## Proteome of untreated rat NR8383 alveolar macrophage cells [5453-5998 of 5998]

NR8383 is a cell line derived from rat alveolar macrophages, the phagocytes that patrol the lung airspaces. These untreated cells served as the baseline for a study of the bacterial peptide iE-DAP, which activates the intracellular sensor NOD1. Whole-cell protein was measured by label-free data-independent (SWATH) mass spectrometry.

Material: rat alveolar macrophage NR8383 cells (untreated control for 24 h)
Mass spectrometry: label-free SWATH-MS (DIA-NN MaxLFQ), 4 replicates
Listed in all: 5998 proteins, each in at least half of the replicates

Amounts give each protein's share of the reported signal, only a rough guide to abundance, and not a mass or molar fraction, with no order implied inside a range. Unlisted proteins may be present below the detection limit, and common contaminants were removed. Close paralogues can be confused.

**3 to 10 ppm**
Abcg3l4 [Q498U1]; Abl1 [E9PT20]; Acap3 [A0A8I6GJX2]; Accs [A0A8J8YIP6]; Acd [Q4FZR5]; Actr6 [A0A8I6AE58]; Adam9 [A0A8I5Y224]; Adat1 [D4ADL5]; Adck5 [G3V9I7]; Adprm [Q5M886]; Afdn [O35889]; Aff1 [D3ZBU5]; Afg1l [Q32PX9]; Ahi1 [Q6DTM3].
Akap3 [Q66HC6]; Akap8l [Q5U306]; Akt1s1 [A0A8I5ZRQ9]; Aktip [Q5FVH4]; Alas1 [P13195]; Alg10b [O88788]; Alg13 [Q5I0K7]; Ankrd10 [A0A8I6AA84]; Ankrd40 [B2RYI5]; Ankrd49 [B1WC29]; Ap4b1 [A0A8I6A896]; Aplf [F6Q5G6]; Appbp2 [A5HK05]; Arhgap21 [A0A8I6GDA1].
Arid4b [Q9JKB5]; Armc9 [A1A5P5]; Asxl2 [A0A8I5ZR15]; Atf6 [G3V909]; Atg10 [A0A8I5Y513]; Atg13 [D3ZA45]; Atp2b3 [Q64568]; Atp8a1 [A0A8I5ZXX6]; Atrn [Q99J86]; Atrx [P70486]; B3gnt2 [D3ZEF9]; Bag4 [A0A8I6AP78]; Baz2b [A0A0G2K175]; Bbc3 [Q80ZG6].
Bin3 [Q68FW8]; Bola2 [A0A8I6AEV8]; Brk1 [D3ZUP5]; Bud31 [O70454]; C15h14orf119 [B0BN25]; C19h1orf198 [D3ZY47]; C1galt1c1 [Q499P3]; Camkk2 [O88831]; Camsap2 [D4AEC2]; Carhsp1 [Q9WU49]; Casp2 [P55215]; Cbx4 [A0A8I6ACN6]; Ccdc174 [Q5PQS7]; Ccdc50 [Q810U0].
Ccl2 [P14844]; Ccnd2 [Q04827]; Ccndbp1 [Q5BK06]; Ccne1 [P39949]; Ccrl2 [D3ZVM9]; Cd1d [Q63493]; Cd302 [Q5FVR3]; Cdan1 [D4A1U4]; Cdc42bpa [O54874]; Cep350 [D3ZCA4]; Cfap20 [Q499T7]; Cggbp1 [D4ADB4]; Chka [Q01134]; Chtopl1 [M0RDD7].
Cir1 [Q5U2T8]; Clec16a [A0A8I5ZW56]; Clec2d6 [A4KWA8]; Clec4a1 [Q5YIR9]; Clk3 [Q63117]; Cltb [P08082]; Cnnm3 [D4ACK7]; Coro2a [A0A0G2QC56]; Cox11 [D3ZNJ0]; Cpeb2 [D3ZHK8]; Cracr2a [A0A8I5ZRP8]; Crip2 [P36201]; Ctc1 [D4A261]; Ctnnb1 [Q9WU82].
Ctsl [P07154]; Dalrd3 [Q641Y9]; Dcaf1 [D3ZKB7]; Dcun1d3 [Q4V8B2]; Ddx28 [D4A7Q5]; Ddx49 [E9PTF0]; Ddx60 [A0A0G2K744]; Dennd6a [D4A544]; Dgkq [D3ZEY4]; Dhx32 [D3ZGJ0]; Dhx33 [D3ZSV6]; Dhx34 [M0R9X1]; Dhx40 [Q5XI69]; Dhx57 [A0A0G2JZH9].
Dis3l [Q5U2P0]; Dmac2 [Q5I0I4]; Dmrta2 [A0A8I6ANN9]; Dnajb14 [A0A0G2JTM9]; Dnajb5 [A0A0G2K9H9]; Dnajc21 [A0A0G2QC19]; Dnmbp [M0R4F8]; Dpep2 [Q5M872]; Dsc2 [D3ZJR7]; Dsg2 [F1LYX9]; Dstyk [Q6XUX2]; Dus1l [Q8K582]; Dut [P70583]; Dvl1 [Q9WVB9].
Dvl2 [D3ZB71]; Dvl3 [D4ADV8]; E2f4 [D4A9V4]; Ecd [D3ZA55]; Emsy [A0A8I6AMY7]; ENSRNOG00000063092 [A0A8I5Y7L2]; ENSRNOG00000070486 [A0A0G2K871]; Eola2 [D3ZPT1]; Epc1 [A0A8I6G2P8]; Epm2a [Q91XQ2]; Eps8 [F1M3L7]; Ercc4 [D3ZT95]; Erich1 [F7FM87]; Etnk1 [D3ZXB8].
Etv3 [G3V813]; Fam118b [Q4QQT2]; Fam76a [D3ZEU8]; Fam89a [Q6Q0N2]; Fars2 [Q6AYQ3]; Fas [Q63199]; Fbrs [D3ZWF2]; Fbxo45 [P0CH38]; Fcsk [A0A0G2JVI4]; Fhip1b [Q66H54]; Fnip2 [D3Z8I3]; Fosl2 [P51145]; Foxo3 [D3ZBQ1]; Fpgs [M0R401].
Fuom [D4ACG8]; Gabarapl1 [Q0VGK0]; Galnt1 [Q10473]; Gar1 [Q6AYA1]; Gatb [A0A8I6AHE4]; Gdf3 [A2SY89]; Gemin7 [F1M629]; Get1 [Q6P6S5]; Glce [D3ZIK0]; Glrx5 [D4ADD7]; Gnpnat1 [A0A0G2JZM9]; Gnptg [B0BNH1]; Gorab [B1H222]; Gpbp1l1 [Q3KR53].
Gpn1 [A0A8I6ATM7]; Gpr108 [Q6P6V6]; Gpr89b [A0A8I6AU33]; Gramd1b [A0A8I6A887]; Grk3 [P26819]; Gtf2e2 [D3ZCP9]; Gtpbp3 [Q5PQQ1]; Gtpbp6 [A0A8I5ZU18]; Gxylt1 [Q6GX83]; H1-9 [D3ZZW6]; Haus2 [A0A8J8YP33]; Haus4 [Q6AYC0]; Haus5 [D4AB06]; Haus6 [A0A0G2K4Y6].
Hcar2 [Q80Z39]; Hdac5 [A0A8I6G4R8]; Hfe [O35799]; Hgh1 [Q6AY79]; Hip1r [F1LML7]; Hmces [Q5XIJ1]; Hmgn2 [P18437]; Hscb [D3ZME7]; Hsd17b7 [Q62904]; Hsd3b7 [O35048]; Ifnar2 [M0R8H7]; Ift140 [F1LY69]; Ift22 [Q5FVJ7]; Ift25 [B1WC57].
Il1a [P16598]; Il36b [A0A8I6AH64]; Il6st [P40190]; Imp4 [Q5PQR5]; Irak1 [A0A0G2JYX9]; Irak3 [B2RYC8]; Irs2 [F1MAL5]; Itga6 [G3V667]; Jmjd1c [A0A8I5ZN85]; Jund [P52909]; Kansl1 [A0A8I6AJF7]; Kansl2 [Q6AY70]; Kansl3 [Q3KR73]; Kat5 [Q99MK2].
Katnbl1 [B1WBZ9]; Kbtbd4 [A0A0G2K102]; Kcnab1 [P63144]; Kctd5 [B5DEL1]; Kdm1b [D3ZP89]; Kdm4b [M0RB75]; Kdm6b [A0A8I6AFH2]; Khk [Q02974]; Kif13a [D3ZM20]; Kifbp [Q4G074]; Klf13 [A0A8I5ZJF5]; Klhdc10 [Q5U3Y0]; Klhdc2 [Q3KRE6]; Klhl22 [D3ZZC3].
Klrg2 [D4A3B8]; Knop1 [A0A8I6AUQ0]; Kri1 [A0A0G2JXS2]; Ldlrap1 [D3ZAR1]; Leprot [Q9JLS8]; Lin54 [Q641Z1]; Llgl2 [A0A8I5Y153]; LOC100294508 [F1M4J1]; LOC100362724 [A0A8I6A060]; LOC102556098 [A0A8I5Y7I7]; LOC120095902 [A0A0G2JW32]; LOC689800 [A0A8I6AHW1]; Lpin1 [A0A0G2JW03]; Lrrc8d [Q5U308].
Lrrk1 [D3ZRJ7]; Ly96 [Q56DL5]; Lztr1 [A6JSL5]; Mageb4 [E9PSY2]; Magi1 [Q4L1J4]; Mau2 [D3Z8G8]; Mbd1 [A0A8I6A3W5]; Mblac2 [D4A249]; Med13 [F1LXU0]; Med24 [Q4V8B3]; Med8 [A0A8I6AU03]; Mef2d [O89038]; Men1 [Q9WVR8]; Mettl15 [F7F172].
Mfsd14b [B2RYH9]; Mfsd3 [Q4V8E5]; Mgarp [D4A4W7]; Mid1ip1 [Q6P7D5]; Mif4gd [Q6AXU7]; Mllt6 [A0A0G2K809]; Mlxip [F1M051]; Mmab [A0A8I5ZM23]; Mnt [A0A0U1RRY7]; Mocs3 [D4A8L5]; Mon1a [B1WC06]; Mphosph8 [G3V8T1]; Mrps18a [Q6PDU2]; Mrps36 [A0A8I5ZV77].
Mrtfa [A0A0G2JXC5]; Msh2 [P54275]; Msl1 [A0A8I5ZM69]; Msl2 [D4A9S3]; Mtfr1 [G3V9A7]; Mthfd2l [D3ZUA0]; Mtrf1l [Q4V7E5]; Mtrr [Q498R1]; Mtx3 [D3ZNK1]; Mul1 [D4A1H7]; N4bp2l2 [Q66H65]; Naa38 [G3V785]; Naa40 [D3ZZQ5]; Nav1 [D4A5I4].
Ncapd3 [A0A140UHX3]; Ncaph2 [Q4V8I2]; Ncbp2as2 [A0A8I5ZKK5]; Ncoa3 [Q9EPU2]; Ncoa4 [A0A8I6A3B1]; Ncoa7 [F1LWN1]; Ncor1 [Q9WUB5]; Ndufaf4 [Q9NQR8]; Ndufs6 [P52504]; Nek1 [A0A0G2K5C7]; Nepro [A6IR01]; Neurl4 [D4A198]; Nf2 [Q63648]; Nfat5 [D3ZGB1].
Nfe2l2 [O54968]; Nfia [P09414]; Nfkbia [Q63746]; Nfya [P18576]; Ninj1 [P70617]; Nlrp10 [D3ZUA2]; Nme7 [Q9QXL7]; Noa1 [A0A0G2K602]; Nol4l [D3ZHS3]; Nol7 [D3ZAQ6]; Nol8 [A0A1W2Q629]; Nopchap1 [A0A8I5ZN53]; Nr1h2 [Q62755]; Nr2c1 [Q8VIJ4].
Nr2c2 [P55094]; Nrros [Q5BK65]; Nsmaf [F1M974]; Nt5dc3 [D3ZAI6]; Ntpcr [A0A8I6GIM3]; Nudt16 [G3V7P6]; Nudt18 [Q641Y7]; Nudt7 [D3ZV74]; Nvl [D3ZTY9]; Oaf [Q6AYE5]; Obi1 [D3ZAB6]; Otud5 [Q2YDU3]; Pank2 [F1LT70]; Pex13 [D4A2Y9].
Pfkfb2 [Q9JJH5]; Phactr4 [A0A8I6AJP4]; Phf20l1 [Q4V9H5]; Phf21a [A0A8I6AXM6]; Phf23 [Q6AY75]; Phf8 [D4AD31]; Phka2 [A0A8I5ZWF0]; Phkg2 [P31325]; Pias4 [B5DFF9]; Pign [E9PTA5]; Pigq [Q642B8]; Pik3r2 [Q63788]; Plekhm3 [D4A959]; Plpp1 [O08564].
Polk [A0A0G2K4L7]; Polr1f [D4ADH7]; Polr1g [D4ADE7]; Polr2i [D4A531]; Polr3b [D3ZV30]; Ppp1r37 [B2RYF1]; Ppp1r3d [D3ZZ26]; Ppp2r5b [Q80W83]; Pptc7 [D4A520]; Prdm2 [Q63755]; Prim1 [A0A8I6AML7]; Primpol [D4A8C0]; Prkab2 [Q9QZH4]; Prkci [F1M7Y5].
Prkd1 [Q9WTQ1]; Prmt2 [Q6AYB9]; Prpf40b [A0A8I5ZQT3]; Prr5l [A1L1K1]; Q5BK39 (Transmembrane protein C16orf54 homolog); Q5RJT0 (Ashwin); R3hdm4 [A0A8I6ALL4]; Rab3a [P63012]; Rad17 [E9PTL1]; Rad18 [A0JPN0]; Ralgdsl1 [D3ZS31]; Raph1 [A0A8I6A272]; Rassf2 [Q3B7D5]; Rbfa [A0A0G2K1B0].
Rbl2 [O55081]; Rbm15b [D3ZHD6]; Rchy1 [A6KKB6]; Rest [O54963]; Rft1 [D4A6W4]; Rin2 [D4A6C4]; Rit1 [A0A8I6ABM0]; Rnaseh2a [Q5U209]; Rnaseh2c [D4A434]; Rnaset2-ps1 [A0A8I5ZMB4]; Rnf41 [G3V930]; Rnpc3 [Q4G055]; Rpap2 [Q5I0E6]; Rpf1 [Q5RJS9].
Rrs1 [A1A5P2]; Rsbn1 [D4A1U7]; Rybp [A0A8I6B4T5]; Samd4b [D4A769]; Sdf4 [Q91ZS3]; Sdhaf2 [Q5RJQ7]; Sdsl [A0A6N3IN21]; Senp3 [A0A8I6AGU4]; Sephs2 [A6I9N8]; Setx [A0A8I5ZYQ6]; Sgf29 [P0C606]; Sgk3 [Q8R4V0]; Sh2b1 [Q62985]; Sh3rf1 [Q71F54].
Shq1 [B4F784]; Siglec5 [D3Z9T4]; Sirt5 [Q68FX9]; Sirt6 [A6K863]; Slc12a4 [Q63632]; Slc25a19 [Q6AYL0]; Slc25a25 [Q8K3P6]; Slc25a32 [B2GV53]; Slc30a5 [D3ZY54]; Slc30a6 [A0A8J8YBF1]; Slc35b1 [Q6V7K3]; Slc39a14 [A0A8I6ABU1]; Slc4a7 [Q9R1N3]; Slx9 [Q5XII4].
Smg6 [D4A589]; Smg7 [A0A0U1RRS5]; Smurf2 [F1M3F2]; Snap47 [Q6P6S0]; Sncg [Q63544]; Snx11 [D4A3W4]; Snx13 [A0A0G2JUH8]; Snx14 [A0A8I5YBU7]; Snx20 [Q5BK61]; Sos1 [D4A3T0]; Sp140 [A0A0G2JZU7]; Sp2 [B5DEH3]; Spag7 [D3ZCG4]; Spin1 [Q4V8J7].
Srr [Q76EQ0]; Ss18l1 [Q91XJ0]; Ssna1 [B2RZ20]; St14 [Q9JJI7]; Stmn1 [P13668]; Stn1 [Q6AYD2]; Sufu [A0A8I6A606]; Supt20h [Q66HC7]; Susd6 [A0A096MK85]; Syde1 [D3ZZN9]; Tab2 [Q5U303]; Taf8 [A0A8I6AWS9]; Tango6 [D4AAU1]; Tank [A0A0G2K130].
Taok2 [Q9JLS3]; Tasl [D3ZRK2]; Tatdn3 [M0R5U3]; Tbc1d25 [F7F8Z1]; Tbc1d7 [D4AAY4]; Tbrg1 [Q5PQK8]; Tceanc [D4AEK4]; Tdp2 [Q3T1H5]; Tfdp1 [A0A0G2JXN0]; Tgfbr1 [P80204]; Tgs1 [P85107]; Thap11 [D3ZHX2]; Thap4 [Q642B6]; Them4 [Q566R0].
Thoc7 [A0A8I6ABD9]; Ticam1 [M0RA08]; Timm17a [O35092]; Timm8b [P62078]; Tjp3 [A0A0G2K8M3]; Tm9sf1 [Q66HF2]; Tmed8 [A0A8I5ZNC2]; Tmem175 [Q6AY05]; Tmem186 [Q4KLZ1]; Tmem87b [D4A7B6]; Tnfsf9 [Q80WE6]; Tns3 [A0A8I6A502]; Tom1l1 [F1LM81]; Top1mt [Q6IM78].
Top2a [P41516]; Tprn [Q5XHX2]; Trim11 [B1H278]; Trip6 [B1WC42]; Trmu [B1WC37]; Tsen2 [Q5M954]; Tspan14 [D4A0Z1]; Tsr3 [D4A6X9]; Ttc27 [D3ZTG2]; Ttf2 [A0A0G2K8A6]; Tut1 [Q3MHT4]; Ubn2 [D4A666]; Ubtd1 [Q68FV8]; Ubxn2a [D3ZID8].
Unkl [D4A3S7]; Usp36 [A0A0G2K033]; Usp48 [Q76LT8]; Uxt [Q63ZY7]; Vamp4 [A0A096MJ99]; Vps13d [A0A8I6GHP9]; Vps37b [A0A8I6ACY9]; Wdr53 [D4ADI9]; Wdr59 [A0A8I6G9F8]; Wdsub1 [Q5FVN8]; Zbtb1 [A0A0G2K3D7]; Zbtb2 [D4ABS0]; Zc3h10 [D3ZLM7]; Zfand2a [Q5U2P3].
Zfand2b [Q4KLG9]; Zfand6 [Q6DGF4]; Zfc3h1 [A0A8I6A504]; Zfp280c [A0A8I6A8B8]; Zfp281 [Q5XI48]; Zfp36l1 [P17431]; Zfp512b [A0A8I6AJD9]; Zfp516 [D4A239]; Zhx1 [Q8R515]; Zmiz2 [G3V9C9]; Zmym3 [A0A8I6A895]; Znf24 [Q7TNK3]; Znf414 [Q5PPH4]; Znf652 [A1L1J6].
Znhit2 [F7FG21].

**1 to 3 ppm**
Aebp2 [A0A8I6A054]; Arl2bp [Q4V8C5]; Chchd5 [B0BMY5]; Cntrl [A0A1B0GWU0]; Crtc3 [F1LVL6]; Cwc25 [A0A8I5ZK98]; Dhdds [Q5U2T2]; Dusp16 [D4A3W6]; Eaf1 [D4A2G7]; Eif1ax [A0A8I6A8I7]; Fam8a1 [D4ACR7]; Flrt3 [B1H234]; Fmnl3 [A0A8I6ART4]; Gas2l3 [A0A8I6AL26].
Gba2 [Q5M868]; Golim4 [Q5BJK8]; Gpn3 [Q6R518]; Ift20 [D3ZSV1]; Ift27 [B4F765]; Jup [Q6P0K8]; Kxd1 [Q5M853]; Lcmt2 [Q5XIA3]; Lrp8 [A0A8I5ZTA7]; Ltv1 [Q68FR7]; N6amt1 [D4ACA2]; Pcgf5 [A0A8I6ASY1]; Pja2 [Q63364]; Pnpla6 [M0R715].
Polr2m [Q91XQ4]; Rb1 [P33568]; Rida [P52759]; Rsrc1 [Q5PPJ2]; Rubcnl [D4A680]; Selplg [A0A8I6A4X3]; Sh2d3c [A0A8I6A5D5]; Slamf6 [D4A6B3]; Slc25a42 [P0C546]; Ssh1 [A0A8I6B0P9]; Stoml1 [D4A7E9]; Supt3h [F1LY08]; Tbkbp1 [Q6DG50]; Timm23b [A0A8I6A2G5].
Tnfsf15 [Q8K3Y7]; Tspan31 [Q5U1V9]; Yod1 [Q32Q05]; Zbp1 [Q8VDA5]; Zbtb21 [A0A8I5ZPL5]; Zfp36 [P47973]; Zfp655 [A0A8I5ZQZ7]; Zfp668 [D3ZPP0]; Zfp771 [F1M1R7]; Znf830 [Q3MHS2].

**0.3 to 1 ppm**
Atf3 [P29596]; Mast3 [A0A0G2JVL3].

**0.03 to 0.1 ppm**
Tada3 [Q4V8F5].